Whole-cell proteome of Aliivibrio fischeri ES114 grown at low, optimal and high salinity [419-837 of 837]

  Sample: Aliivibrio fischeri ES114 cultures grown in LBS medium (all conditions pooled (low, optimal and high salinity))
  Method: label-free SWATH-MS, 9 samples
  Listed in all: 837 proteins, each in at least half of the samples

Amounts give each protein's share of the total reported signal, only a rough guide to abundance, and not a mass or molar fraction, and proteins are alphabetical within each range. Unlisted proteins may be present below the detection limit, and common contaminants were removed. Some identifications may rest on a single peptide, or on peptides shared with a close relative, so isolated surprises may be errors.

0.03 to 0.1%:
symbol,protein_id,name
aspS,Q5E6A2,Aspartate--tRNA ligase
chiP,Q5E3L2,Chitoporin ChiP
dnaK1,Q5E4T4,Chaperone protein DnaK 1
dppD,Q5E1T2,Dipeptide transport ATP-binding protein DppD
fdnG,Q5E541,"Formate dehydrogenase N, alpha subunit"
fldA,Q5E6N9,Flavodoxin
ggt,Q5E1E0,Glutathione hydrolase proenzyme
glmM,Q5E7M0,Phosphoglucosamine mutase
hemX,Q5E8T7,Predicted uroporphyrinogen III methylase
hflC,Q5E2D1,Protein HflC
hfq,Q5E2C8,RNA-binding protein Hfq
hldE,Q5E2L7,Bifunctional protein HldE
hslO,Q5E1X4,33 kDa chaperonin
ileS,Q5E7N4,Isoleucine--tRNA ligase
katA,O68146,Catalase
leuC,Q5E858,3-isopropylmalate dehydratase large subunit
mnmE,Q5E8Z9,tRNA modification GTPase MnmE
mukE,Q5E0E5,Chromosome partition protein MukE
nfsB,Q5DZN5,"Dihydropteridine reductase, NAD(P)H-dependent, oxygen-insensitive"
pta,Q5E6L5,Phosphate acetyltransferase
qmcA,Q5E160,Protein QmcA
rffG,Q5E8I5,"dTDP-glucose 4,6-dehydratase"
rlmB,Q5E2D8,23S rRNA (guanosine-2'-O-)-methyltransferase RlmB
rpe,Q5E2G3,Ribulose-phosphate 3-epimerase
rraB,Q5E7U2,Regulator of ribonuclease activity B
slyD,Q5E8C8,Peptidyl-prolyl cis-trans isomerase
tesB,Q5E4H4,Acyl-CoA thioesterase 2
thrS,Q5E5I7,Threonine--tRNA ligase
trmJ,Q5E786,tRNA (cytidine/uridine-2'-O-)-methyltransferase TrmJ
trxB,Q5E6E9,Thioredoxin reductase
tyrS,Q5E424,Tyrosine--tRNA ligase
VF_0042,Q5E8V9,DNA-binding protein H-NS-like N-terminal domain-containing protein
VF_0141,Q5E8L0,UDP-bacillosamine synthetase
VF_0222,Q5E8C9,Uncharacterized protein
VF_0308,Q5E843,TIGR04219 family outer membrane beta-barrel protein
VF_0722,Q5E6X9,Lipoprotein
VF_0983,Q5E668,"Lipoprotein, putative"
VF_1247,Q5E5F4,Lipoprotein
VF_1272,Q5E5C9,Elongation factor P-like protein
VF_1491,Q5E4R0,ATPase involved in DNA repair
VF_1686,Q5E465,Nucleoid-associated protein VF_1686
VF_1788,Q5E3W3,Lipoprotein
VF_1943,Q5E3F8,Cytochrome c-554(548)
VF_2217,Q5E2N4,Cytochrome c1
VF_2523,Q5E1S8,Periplasmic component of efflux system
VF_A0074,Q5E1F2,Peptidase M14 domain-containing protein
VF_A0595,Q5DZY1,Cold shock protein
VF_B0035,Q5DY69,Possible trypsin protease
ycbL,Q5E5K7,Predicted metal-binding enzyme
yeiG,Q5E757,S-formylglutathione hydrolase
yfgM,Q5E770,Ancillary SecYEG translocon subunit
yidC,Q5E8Z8,Membrane protein insertase YidC
yihI,Q5E8S3,Der GTPase-activating protein YihI

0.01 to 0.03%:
symbol,accession,description
ackA2,Q5DZD2,Acetate kinase 2
apbE,Q5E6W9,FAD:protein FMN transferase
argG,Q5E2E7,Argininosuccinate synthase
aroC,Q5E3U6,Chorismate synthase
asd,Q5E4A6,Aspartate-semialdehyde dehydrogenase
aslA,Q5E4X4,Acrylsulfatase-like enzyme
aspA,Q5E298,Aspartate ammonia-lyase
astA,Q5E2G8,Arginine N-succinyltransferase
atpC,Q5E1N8,ATP synthase epsilon chain
can,Q5E2S7,Carbonic anhydrase
ccmG,Q5E3T3,Periplasmic thioredoxin of cytochrome c-type biogenesis
cheA,Q5E3S0,Chemotaxis protein CheA
cheR,Q5E3M3,protein-glutamate O-methyltransferase
cheV1,Q5E3M2,CheW/CheY hybrid protein CheV1
copG,Q5E6S1,CopG protein
cydA,Q5E698,"Cytochrome d terminal oxidase, subunit I"
dacA,Q5E6V6,serine-type D-Ala-D-Ala carboxypeptidase
dapE,Q5E3I7,Succinyl-diaminopimelate desuccinylase
darP,Q5E7X1,Dual-action ribosomal maturation protein DarP
ddhB,Q5E8G8,"CDP-glucose 4,6-dehydratase"
deoD1,Q5E7J4,Purine nucleoside phosphorylase DeoD-type 1
der,Q5E768,GTPase Der
dsbC,Q5E7Q2,Thiol:disulfide interchange protein
engB,Q5E8S6,Probable GTP-binding protein EngB
fabF,Q5E413,3-oxoacyl-[acyl-carrier-protein] synthase 2
fabH,Q5E409,Beta-ketoacyl-[acyl-carrier-protein] synthase III
fdnH,Q5E542,"Formate dehydrogenase N, beta subunit"
fdx,Q5E779,2Fe-2S ferredoxin
ffh,Q5E7F3,Signal recognition particle protein
fliG,Q5E3Q0,Flagellar motor switch protein FliG
flrA,Q5E3P5,Sigma-54-dependent transcriptional activator FlrA
fmt,Q5E1Q7,Methionyl-tRNA formyltransferase
folE,Q5E4E4,GTP cyclohydrolase 1
frdA,Q5E2B7,Fumarate reductase flavoprotein subunit
fusA1,Q5E8B9,Elongation factor G 1
gcvH,Q5DZM4,Glycine cleavage system H protein
gcvP,Q5DZM3,Glycine dehydrogenase (decarboxylating)
gcvT,Q5DZM6,aminomethyltransferase
glmS,Q5E279,Glutamine--fructose-6-phosphate aminotransferase [isomerizing]
glnB,Q5E3F9,Regulatory protein P-II for glutamine synthetase
glnS,Q5E6P2,Glutamine--tRNA ligase
glpE,Q5E203,Thiosulfate sulfurtransferase GlpE
glpF,Q5E0Z1,Glycerol uptake facilitator protein GlpF
glpX,Q5E8E2,"Fructose-1,6-bisphosphatase"
gltB,Q5E2X7,Glutamate synthase [NADPH] large chain
gltD,Q5E2X6,"Glutamate synthase, 4Fe-4S protein, small subunit"
gmhB,Q5E714,"D,D-heptose 1,7-bisphosphate phosphatase"
gshA,Q5E7F8,Glutamate--cysteine ligase
gshB,Q5E7R6,Glutathione synthetase
guaC,Q5DZN1,GMP reductase
hemH,Q5E6Q7,Ferrochelatase
hemL,Q5E2W6,"Glutamate-1-semialdehyde 2,1-aminomutase"
hinT,Q5E5R7,Purine nucleoside phosphoramidase
hisA,Q5E634,1-(5-phosphoribosyl)-5-[(5-phosphoribosylamino)methylideneamino] imidazole-4-carboxamide isomerase
hisI,Q5E632,Histidine biosynthesis bifunctional protein HisIE
hisS,Q5E771,Histidine--tRNA ligase
hmp,Q5E2D5,Flavohemoprotein
hpt,Q5E2S5,Hypoxanthine phosphoribosyltransferase
ilvA,Q5E1P1,L-threonine dehydratase
ilvE,Q5E1P3,Branched-chain-amino-acid aminotransferase
ilvH,Q5E2I9,Acetolactate synthase small subunit
ilvI,Q5E2I8,Acetolactate synthase
infA,Q5E3Y7,Translation initiation factor IF-1
iscR,Q5E785,HTH-type transcriptional regulator IscR
kbl,Q5E0F8,2-amino-3-ketobutyrate coenzyme A ligase
ldhA,Q5E5Z6,"Fermentative D-lactate dehydrogenase, NAD-dependent"
lepA,Q5E312,Elongation factor 4
leuA,Q5E856,2-isopropylmalate synthase
lolA,Q5E6E5,Outer-membrane lipoprotein carrier protein
lpcA,Q5E3H0,Phosphoheptose isomerase
lysA,Q5E1W6,Diaminopimelate decarboxylase
maa,Q5E564,Acetyltransferase
metH,Q5E814,Methionine synthase
minD,Q5E446,Septum site-determining protein MinD
mnmG,Q5E1M6,tRNA uridine 5-carboxymethylaminomethyl modification enzyme MnmG
mobB,Q5E4Z5,Molybdopterin molybdenumtransferase
moeA,Q5E4E3,Molybdopterin molybdenumtransferase
mpl,Q5E886,"UDP-N-acetylmuramate--L-alanyl-gamma-D-glutamyl-meso-2,6-diaminoheptandioate ligase"
mscS,Q5E2Z3,Small-conductance mechanosensitive channel
murA,Q5E7V0,UDP-N-acetylglucosamine 1-carboxyvinyltransferase
murF,Q5E2P6,UDP-N-acetylmuramoyl-tripeptide--D-alanyl-D-alanine ligase
nadC,Q5E2R7,Nicotinate-nucleotide pyrophosphorylase [carboxylating]
nagB,Q5E294,Glucosamine-6-phosphate deaminase
nagZ,Q5E083,Beta-hexosaminidase
narP,Q5E3J2,DNA-binding response regulator in two-component regulatory system with NarQ
neuC,Q5E8K9,UDP-N-acetylglucosamine 2-epimerase
nqrC,Q5E6X4,Na(+)-translocating NADH-quinone reductase subunit C
nrdA,Q5E5J9,Ribonucleoside-diphosphate reductase
obg,Q5E871,GTPase Obg
oppD,Q5E4F7,Oligopeptide transport ATP-binding protein OppD
oppF,Q5E4F8,Oligopeptide transporter ATP-binding protein OppF
orn,Q5E2C2,Oligoribonuclease
parC,Q5E2M4,DNA topoisomerase 4 subunit A
parE,Q5E2M3,DNA topoisomerase 4 subunit B
pepE,Q5DYK8,(Alpha)-aspartyl dipeptidase
pepT,Q5E0X3,Peptidase T
pgi,Q5E847,Glucose-6-phosphate isomerase
pmbA,Q5E7X0,Predicted peptidase required for the maturation and secretion of the antibiotic peptide MccB17
ppc,Q5E2E3,Phosphoenolpyruvate carboxylase
ppnP,Q5E022,Pyrimidine/purine nucleoside phosphorylase
prc,Q5E5C1,Carboxy-terminal protease for penicillin-binding protein 3
prfB,Q5E7P9,Peptide chain release factor 2
prfC,Q5E7K1,Peptide chain release factor 3
prlC,Q5E1W4,oligopeptidase A
prmB,Q5E3U5,Ribosomal protein uL3 glutamine methyltransferase
proV,Q5E6R4,Quaternary amine transport ATP-binding protein
pspA,Q5E0R5,Regulatory protein for phage-shock-protein operon
pssA,Q5E223,Phosphatidylserine synthase (CDP-diacylglycerol-serine O-phosphatidyltransferase)
ptmA,Q5E8K3,Post-translational flagellin modification protein A
ptsG,Q5E419,PTS system glucose-specific EIICB component
ptsN,Q5E7W6,Nitrogen regulatory protein
purC,Q5E4Q3,Phosphoribosylaminoimidazole-succinocarboxamide synthase
purE,Q5E1R4,N5-carboxyaminoimidazole ribonucleotide mutase
purL,Q5E749,Phosphoribosylformylglycinamidine synthase
purN,Q5E3H2,Phosphoribosylglycinamide formyltransferase
putA,Q5DZ94,Bifunctional protein PutA
pyrC,Q5E0G4,Dihydroorotase
pyrD,Q5E5B6,Dihydroorotate dehydrogenase (quinone)
queA,Q5E3D1,S-adenosylmethionine:tRNA ribosyltransferase-isomerase
queF,Q5E7A3,NADPH-dependent 7-cyano-7-deazaguanine reductase
rbfA,Q5E7L4,Ribosome-binding factor A
rdgC,Q5E3B2,Recombination-associated protein RdgC
relA,Q5E321,GTP pyrophosphokinase
rfaF,Q5E8L2,lipopolysaccharide heptosyltransferase II
rffE,Q5E8F8,UDP-N-acetyl glucosamine-2-epimerase
rlpB,Q5E6U9,LPS-assembly lipoprotein LptE
rluD,Q5E7D7,Pseudouridine synthase
rnc,Q5E314,Ribonuclease 3
rpoN,Q5E7W4,RNA polymerase sigma-54 factor
rpsO,Q5E7L2,Small ribosomal subunit protein uS15
rsmB,Q5E1Q6,Ribosomal RNA small subunit methyltransferase B
rsmE,Q5E7R5,Ribosomal RNA small subunit methyltransferase E
rtxA1,Q5E4P5,RTX (Repeats in toxin) calcium-binding cytotoxin RtxA1
secD,Q5E3D4,Protein translocase subunit SecD
secY,Q5E894,Protein translocase subunit SecY
serA,Q5E2Z5,D-3-phosphoglycerate dehydrogenase
serB,Q5E7J2,Phosphoserine phosphatase
speA,Q5DZ86,Biosynthetic arginine decarboxylase
speB,Q5DZ87,Agmatinase
srmB,Q5E7Q7,ATP-dependent RNA helicase SrmB
sspA,Q5E2N5,Stringent starvation protein A
surA,Q5E863,Chaperone SurA
tatB,Q5E8V1,Sec-independent protein translocase protein TatB
tkt2,Q5DZP0,Transketolase 2
torA,Q5E0S7,Trimethylamine-N-oxide reductase
toxR,Q5E6R0,Transcriptional activator ToxR
trpG,Q5E620,Anthranilate phosphoribosyltransferase
ttcA,Q5E590,tRNA-cytidine(32) 2-sulfurtransferase
ubiG,Q5E5J8,Ubiquinone biosynthesis O-methyltransferase
VF_0176,Q5E8H5,3-deoxy-8-phosphooctulonate synthase
VF_0421,Q5E7T0,Probable Fe(2+)-trafficking protein
VF_0577,Q5E7C4,Multidrug DMT transporter permease
VF_0602,Q5E799,KfrA N-terminal DNA-binding domain-containing protein
VF_0607,Q5E794,"PTS system, cellobiose-utilization IIA component"
VF_0611,Q5E790,DUF3549 family protein
VF_0661,Q5E740,DUF4250 domain-containing protein
VF_0662,Q5E739,UPF0253 protein VF_0662
VF_0697,Q5E704,"Lipoprotein, putative"
VF_0758,Q5E6U3,PhoH-like protein
VF_0852,Q5E6J9,tyrosine ammonia-lyase
VF_0893,Q5E6F8,Uncharacterized protein
VF_0897,Q5E6F4,Outer membrane protein beta-barrel domain-containing protein
VF_0898,Q5E6F3,"Lipoprotein, putative"
VF_0916,Q5E6D5,General negative regulator of transcription subunit 1
VF_0945,Q5E6A6,"Membrane protein, putative"
VF_0966,Q5E685,Uncharacterized protein
VF_1089,Q5E5W2,Immunogenic protein
VF_1112,Q5E5T9,phosphoserine phosphatase
VF_1130,Q5E5S1,23S rRNA methyltransferase
VF_1136,Q5E5R5,DUF1425 domain-containing protein
VF_1205,Q5E5J6,DUF3581 family protein
VF_1365,Q5E536,DUF3305 domain-containing protein
VF_1369,Q5E532,Methyl-accepting chemotaxis protein
VF_1412,Q5E4Y9,"Type IIA topoisomerase, B subunit"
VF_1480,Q5E4S1,Lipid/polyisoprenoid-binding YceI-like domain-containing protein
VF_1496,Q5E4Q5,Glutaredoxin
VF_1497,Q5E4Q4,DUF2884 family protein
VF_1503,Q5E4P8,Methyl-accepting chemotaxis protein
VF_1516,Q5E4N5,DUF2760 domain-containing protein
VF_1520,Q5E4N1,Card1 endonuclease domain-containing protein
VF_1883,Q5E3L8,Flagellar biosynthesis protein FlgP
VF_1981,Q5E3C0,PhaC PHA synthase
VF_2032,Q5E369,Uncharacterized protein
VF_2102,Q5E2Z9,UPF0149 protein VF_2102
VF_2109,Q5E2Z2,UPF0246 protein VF_2109
VF_2287,Q5E2G4,Phosphoglycolate phosphatase
VF_2359,Q5E292,Protein tyrosine phosphatase
VF_2374,Q5E277,Two-component response regulator
VF_2572,Q5E1M9,Probable chromosome-partitioning protein ParB
VF_A0085,Q5E1E1,Transporter
VF_A0113,Q5E1B3,NAD(P)H-dependent flavin reductase
VF_A0325,Q5E0Q1,Methyl-accepting chemotaxis protein
VF_A0363,Q5E0L3,Sodium/proton-dependent alanine carrier protein
VF_A0504,Q5E072,DUF3010 family protein
VF_A0604,Q5DZX2,UPF0502 protein VF_A0604
VF_A0620,Q5DZV6,Pas factor saposin domain-containing protein
VF_A0651,Q5DZS5,DUF262 domain-containing protein
VF_A0678,Q5DZP8,MoxR protein
VF_A0693,Q5DZN3,Uncharacterized protein
VF_A0728,Q5DZJ8,Acetyltransferase
VF_A0937,Q5DYY9,Phosphoglycolate phosphatase
VF_A1108,Q5DYG8,NADPH-dependent FMN reductase-like domain-containing protein
VF_A1145,Q5DYD1,N-acetyltransferase domain-containing protein
VF_A1164,Q5DYB2,Outer membrane porin F
VF_A1170,Q5DYA6,SAM-dependent methyltransferase
VF_B0012,Q5DY92,Uncharacterized protein
VF_B0050,Q5DY54,Relaxase
vpsR,Q5E7P7,Sigma-54 dependent transcriptional regulator VpsR
yafJ,Q5E3H1,Predicted amidotransfease
yaiL,Q5E0T1,Nucleoprotein/polynucleotide-associated enzyme
ybbN,Q5E6R8,Predicted thioredoxin domain-containing protein
ybeB,Q5E6V1,Ribosomal silencing factor RsfS
ybeD,Q5E6V7,UPF0250 protein VF_0744
ybeX,Q5E6U5,Magnesium and cobalt efflux protein CorC
ybgF,Q5E687,Cell division coordinator CpoB
ycbG,Q5E5A7,Macrodomain Ter protein
ychF,Q5E6T9,Ribosome-binding ATPase YchF
yciO,Q5E616,Conserved protein
yegQ,Q5E3B1,Predicted peptidase
yffB,Q5E3I8,Arsenate reductase YffB
ygdH,Q5E7A6,Pyrimidine/purine nucleotide 5'-monophosphate nucleosidase
yggS,Q5E7S1,Pyridoxal phosphate homeostasis protein
yghU,Q5DZ77,Glutathione transferase-like protein possibly involved in glutathionylspermidine metabolism
yhbY,Q5E7M4,Predicted RNA-binding protein
yhdH,Q5E8X8,"Predicted oxidoreductase, Zn-dependent and NAD(P)-binding"
yicC,Q5E8P1,Conserved protein
yidA,Q5DYX0,Predicted hydrolase
yihN,Q5DYW9,Predicted transporter
yjeE,Q5E2C4,tRNA threonylcarbamoyladenosine biosynthesis protein TsaE
yjjI,Q5DYW5,Conserved protein
yqfB,Q5E5J3,N(4)-acetylcytidine amidohydrolase
yqiC,Q5E1S6,Ubiquinone biosynthesis accessory factor UbiK
ytfJ,Q5E822,Predicted transcriptional regulator
zipA,Q5E3L0,Cell division protein ZipA

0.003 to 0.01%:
gene_name,accession,description
aceA,Q5E3C9,Isocitrate lyase
argE,Q5E2E4,Acetylornithine deacetylase
aroE,Q5E1R6,Shikimate dehydrogenase (NADP(+))
aroH,Q5E5G0,Phospho-2-dehydro-3-deoxyheptonate aldolase
atpB,Q5E1N1,ATP synthase subunit a
avtA,Q5E8Y7,Valine-pyruvate aminotransferase
ccmE,Q5E3T1,Cytochrome c-type biogenesis protein CcmE
cutC,Q5E3C5,PF03932 family protein CutC
cyaY,Q5E1W5,Iron-sulfur cluster assembly protein CyaY
cysB,Q5E4R1,"DNA-binding transcriptional dual regulator, O-acetyl-L-serine-binding"
cysN,Q5E830,Sulfate adenylyltransferase subunit 1
cysQ,Q5E1Y9,"3'(2'),5'-bisphosphate nucleotidase CysQ"
cysS,Q5E4F1,Cysteine--tRNA ligase
deaD,Q5E0J2,ATP-dependent RNA helicase DeaD
fadD,Q5E443,Long-chain-fatty-acid--CoA ligase
fliL2,Q5E205,Flagellar protein FliL
fliS,Q5E3P3,Flagellar secretion chaperone FliS
flrC,Q5E3P7,Two-component response regulator FlrC
ftsA,Q5E2Q4,Cell division protein FtsA
gacA,Q5E4C4,DNA-binding response regulator in two-component regulatory system with GacS
gadA,Q5E5Y7,Glutamate decarboxylase
glpT,Q5E8S9,Glycerol-3-phosphate transporter
gnd,Q5E0A6,"6-phosphogluconate dehydrogenase, decarboxylating"
gor,Q5E1W2,Glutathione reductase
grxB,Q5E4G7,Glutaredoxin 2 (Grx2)
hflX,Q5E2C9,GTPase HflX
hisC,Q5E637,Histidinol-phosphate aminotransferase
hisH,Q5E635,Imidazole glycerol phosphate synthase subunit HisH
hutZ,Q5E5H3,HutZ protein
ispD,Q5E328,2-C-methyl-D-erythritol 4-phosphate cytidylyltransferase
ispF,Q5E329,"2-C-methyl-D-erythritol 2,4-cyclodiphosphate synthase"
ispG,Q5E772,4-hydroxy-3-methylbut-2-en-1-yl diphosphate synthase (flavodoxin)
kdsD,Q5E7V9,Arabinose 5-phosphate isomerase
lpxA,Q5E3F1,Acyl-[acyl-carrier-protein]--UDP-N-acetylglucosamine O-acyltransferase
metB,Q5E2I4,"Cystathionine gamma-synthase, PLP-dependent"
metN,Q5E715,Methionine import ATP-binding protein MetN
moaC,Q5E6B0,Cyclic pyranopterin monophosphate synthase
mrcA,Q5E2F3,Penicillin-binding protein 1A
mtnN,Q5E2X3,5'-methylthioadenosine/S-adenosylhomocysteine nucleosidase
mukB,Q5E0E4,Fused chromosome partitioning protein: predicted nucleotide hydrolase
nagA2,Q5E736,N-acetylglucosamine-6-phosphate deacetylase
nagC,Q5E6P5,"DNA-binding transcriptional dual regulator, repressor of N-acetylglucosamine"
nrdB,Q5E5K0,ribonucleoside-diphosphate reductase
nrdR,Q5E702,Transcriptional repressor NrdR
pepN,Q5E5B9,Aminopeptidase N
plsC,Q5E7U9,1-acyl-sn-glycerol-3-phosphate acyltransferase
potA,Q5E586,Spermidine/putrescine import ATP-binding protein PotA
ppiC,Q5DZM9,peptidylprolyl isomerase
prkA,Q5E3Y0,Serine kinase PrkA
proC,Q5E7S2,Pyrroline-5-carboxylate reductase
psd,Q5E2C0,Phosphatidylserine decarboxylase proenzyme
purD,Q5E256,Phosphoribosylamine--glycine ligase
purH,Q5E257,Bifunctional purine biosynthesis protein PurH
purM,Q5E3H3,Phosphoribosylformylglycinamidine cyclo-ligase
pyrE,Q5E8N9,Orotate phosphoribosyltransferase
rhlB,Q5E8U5,ATP-dependent RNA helicase RhlB
rimM,Q5E7F1,Ribosome maturation factor RimM
rlmN,Q5E775,Dual-specificity RNA methyltransferase RlmN
rluB,Q5E613,Pseudouridine synthase
rnr,Q5E2D7,Ribonuclease R
rsgA,Q5E1K8,Small ribosomal subunit biogenesis GTPase RsgA
rsmA,Q5E865,Ribosomal RNA small subunit methyltransferase A
sdaA,Q5E5M5,L-serine dehydratase
slmA,Q5E8M7,Nucleoid occlusion factor SlmA
sthA,Q5E212,Soluble pyridine nucleotide transhydrogenase
suhB,Q5E787,Inositol-1-monophosphatase
thiI,Q5E6Y5,tRNA sulfurtransferase
thrB,Q5E2Y4,Homoserine kinase
thyA,Q5E7P1,Thymidylate synthase
topA,Q5E600,DNA topoisomerase 1
torC,Q5E0S8,Cytochrome c-type protein
toxS,Q5E6R1,Regulatory protein ToxS
trpR,Q5E7E2,Trp operon repressor homolog
tusE,Q5E4Q0,Sulfurtransferase
tyrA,Q5E7E7,T-protein
ureA,Q5E726,Urease subunit gamma
ureB,Q5E727,Urease subunit beta
uup,Q5E5B2,ATP-binding protein Uup
VF_0038,Q5E8W3,Xaa-Pro aminopeptidase
VF_0542,Q5E7F9,Peptidase family M16
VF_0642,Q5E759,"Endoribonuclease L-PSP, putative"
VF_0710,Q5E6Z1,Antibiotic biosynthesis monooxygenase domain protein
VF_0860,Q5E6J1,3-oxoacyl-(Acyl carrier protein) synthase
VF_1108,Q5E5U3,Chaperone protein DnaJ-like protein
VF_1156,Q5E5P5,Chlorohydrolase/deaminase family protein
VF_1191,Q5E5L0,Predicted thiol oxidoreductase
VF_1540,Q5E4L1,Suppressor/enhancer of lin-12
VF_1884,Q5E3L7,FlgO domain-containing protein
VF_2139,Q5E2W2,Chitooligosaccharide-binding protein
VF_2161,Q5E2U0,Methyl-accepting chemotaxis protein
VF_2398,Q5E253,CBS-domain containing protein
VF_A0241,Q5E0Y5,Choloylglycine hydrolase
VF_A0283,Q5E0U3,Aspartate aminotransferase
VF_A0369,Q5E0K7,"PTS system, fructose-like-1 IIA component"
VF_A0456,Q5E0C0,Peptidyl-prolyl cis-trans isomerase
VF_A0561,Q5E015,Phosphate regulon transcriptional regulatory protein PhoB
VF_A0569,Q5E007,SPOR domain-containing protein
VF_A0677,Q5DZP9,Methyl-accepting chemotaxis protein
VF_A0830,Q5DZ96,Delta-1-pyrroline-5-carboxylate dehydrogenase
VF_A0834,Q5DZ92,NirV
VF_A0982,Q5DYU4,DUF2589 domain-containing protein
VF_A0983,Q5DYU3,DUF2589 domain-containing protein
VF_A1010,Q5DYR6,beta-N-acetylhexosaminidase
VF_A1063,Q5DYL3,"Transcriptional regulator, MarR family"
VF_A1107,Q5DYG9,Small-conductance mechanosensitive channel
VF_A1171,Q5DYA5,ParB family protein
xthA,Q5E4G8,Exonuclease III
ybgK,Q5E527,Predicted enzyme subunit
ydcR,Q5DZ74,Fused predicted DNA-binding transcriptional regulator/predicted amino transferase
yeaV,Q5E5T0,Predicted transporter
yebK,Q5E6G0,HTH-type transcriptional regulator HexR
yehS,Q5E5P8,Conserved protein
yeiM,Q5E7J9,Nucleoside permease
yejK,Q5E4A3,Nucleoid-associated protein VF_1648
yfbQ,Q5E478,Glutamate-pyruvate aminotransferase AlaA
yfgA,Q5E773,Integral membrane protein
yibL,Q5DYC2,Conserved protein

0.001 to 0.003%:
symbol,accession,protein_name
aroB,Q5E2G0,3-dehydroquinate synthase
ectB,Q5DYF3,Diaminobutyrate--2-oxoglutarate transaminase
era,Q5E315,GTPase Era
fdhD,Q5E535,Sulfur carrier protein FdhD
ilvB,Q5E1P5,Acetolactate synthase
iscA,Q5E782,Iron-binding protein IscA
proB,Q5E6W1,Glutamate 5-kinase
rimK,Q5E743,Probable alpha-L-glutamate ligase
speG,Q5E0J1,Spermidine N1-acetyltransferase
tdh,Q5E0F9,L-threonine 3-dehydrogenase
ureC,Q5E728,Urease subunit alpha
VF_1122,Q5E5S9,prolyl oligopeptidase
VF_A0709,Q5DZL7,protein-N(pi)-phosphohistidine--D-fructose phosphotransferase
ygiF,Q5E2L3,Predicted adenylate cyclase

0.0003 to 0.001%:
gene,protein_id,description
luxG,Q5DZ08,NAD(P)H-dependent FMN reductase LuxG